Hsp70-binding protein 1 (HSPBP1) in Macaca fascicularis

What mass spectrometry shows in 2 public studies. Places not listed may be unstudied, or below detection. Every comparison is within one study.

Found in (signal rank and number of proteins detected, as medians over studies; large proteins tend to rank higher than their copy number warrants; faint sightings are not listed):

* cerebral cortex — no. 2500 of 5300 (1 study)
* liver — no. 2400 of 4300 (1 study)
* spinal cord — no. 2800 of 5200 (1 study)